## nrdR, Transcriptional repressor NrdR, Bacillus subtilis [Q45549]

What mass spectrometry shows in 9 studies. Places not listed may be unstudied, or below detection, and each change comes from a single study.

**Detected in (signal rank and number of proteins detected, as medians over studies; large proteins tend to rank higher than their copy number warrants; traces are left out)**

- spores and germinating cells	no. 810 of 1500 (1 study)
- cultured cells	no. 900 of 1700 (6 studies, 420 to 1100)
- spores	no. 990 of 1800 (1 study)
- pellicle biofilm	no. 1300 of 2500 (1 study)

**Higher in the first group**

- Bacillus subtilis PY79 wild-type cells | 3% ethanol (60 min) vs untreated | 1.5x (n=3)
- Bacillus subtilis PY79 cells with clean deletion of rsbRA-rsbS and all other stressosome components | 3% ethanol (60 min) vs untreated, in stressosome deletion strain | 2x (n=3)
- Bacillus subtilis PY79 cells with stop codons in rsbRA and rsbS and deletion of other stressosome components | 3% ethanol (60 min) vs untreated, in rsbRA/rsbS stop-codon strain | 2x (n=3)